Title: ZNF536 (Zinc finger protein 536) in Homo sapiens

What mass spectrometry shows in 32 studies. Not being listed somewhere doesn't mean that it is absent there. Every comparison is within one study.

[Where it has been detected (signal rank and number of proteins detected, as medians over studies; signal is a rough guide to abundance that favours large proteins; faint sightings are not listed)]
D283 Med cells — no. 1500 of 9600 (1 study)
iPSC-derived neuronal cells — no. 3300 of 7600 (1 study)
medulloblastoma tumor — no. 3600 of 8300 (1 study)
MAST109 cells — no. 4100 of 8700 (1 study)
medulloblastoma — no. 3900 of 7700 (2 studies, 3500 to 4300)
KCNR cells — no. 4300 of 8700 (1 study)
Flp-In T-REx 293 cells — no. 4800 of 8300 (1 study)
SH-SY5Y cells — no. 5000 of 9000 (4 studies, 4500 to 5800)
cerebral organoids — no. 4300 of 6100 (1 study)
HEK293 Flp-In cells — no. 5200 of 8400 (1 study)
HAP1 cells — no. 5200 of 8100 (4 studies, 4900 to 6300)
T-REx-293 cells — no. 5700 of 8900 (1 study)
Flp-In 293 cells — no. 5300 of 7700 (1 study)
Mast97 cells — no. 5600 of 8700 (1 study)
HEK293 cells — no. 6100 of 8700 (1 study)

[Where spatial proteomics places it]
nucleus — HEK293 cells, iNeurons
nucleoplasm — HEK293 cells

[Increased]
14 days of differentiation (PBS) vs undifferentiated [human neural stem cells differentiated in culture for 14 days vs human neural stem cells in culture]: 2.2× (n=3)
day 14 of neuronal induction vs undifferentiated iPSCs [human iPSC-derived cells carrying doxycycline-inducible NGN2, cultured feeder-free]: quantified only in Day 14 neurons (n=3)
co-culture with MDA-MB-231 cells (24 h, Transwell) vs culture alone [human MCF7 breast cancer cells]: 1.9× (n=3)

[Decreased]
hypoxia (1% O2, 1 week) vs normoxia (21% O2) [human HEK293 wild-type cells]: quantified only in Normoxia (n=3)
MG132 vs DMSO in complete medium [human HEK293T cells]: 2.1× (n=4)
MG132 vs DMSO in cysteine-free medium [human HEK293T cells]: 2.4× (n=4)
H1N1 (MOI 5, 48 h) vs mock infection [human iPSC-derived (KOLF2.1J) neurons differentiated for 21 days]: 1.7× (n=3)
HSV-1 (MOI 1, 5 days) vs mock infection [human iPSC-derived (KOLF2.1J) neurons differentiated for 21 days]: 1.8× (n=3)
VZV infection (48 h) vs uninfected [human SK-N-BE2 neuroblastoma cells]: 1.7× (n=12)
VZV infection (30 h) vs uninfected [human SK-N-BE2 neuroblastoma cells]: 1.6× (n=4)

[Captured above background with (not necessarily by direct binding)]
BirA*-GR pull-down vs BirA* alone, both with dexamethasone [BioID streptavidin pull-downs of BirA*-GR from human Flp-In T-REx 293 cells vs streptavidin pull-downs of BirA* control from human Flp-In T-REx 293 cells]: 8.7× (n=2)
METTL3-BirA* (C-terminal) pull-down vs BirA* alone [streptavidin BioID pull-downs from human HEK293 T-REx Flp-In cells]: 3.2× (n=4)
BirA*-CoREST1 pull-down vs BirA*-NLS [streptavidin pull-downs from human HEK293T cells transiently expressing BirA* fusion proteins]: 3.3× (n=3)
ZNF746 miniTurbo pull-down (DMSO) vs NLS-miniTurbo control [streptavidin pull-downs of biotinylated proteins from human HEK293T cells expressing miniTurbo fusions]: quantified only in ZNF746 DMSO (n=3)
TurboID-MAFG proximity labeling vs TurboID-NLS control [streptavidin pull-downs of biotinylated proteins from human WM164 melanoma cells expressing TurboID]: 15× (n=3)

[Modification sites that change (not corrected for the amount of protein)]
K629 acetylation (O15090): MS-275 (3 µM, 6 h) vs untreated [human HAP1 cells]: 1.3× lower (n=3)
K629 acetylation (O15090): HDAC3 knockout with catalytically inactive HDAC3 vs wild type [human HAP1 cells]: 1.9× lower (n=3)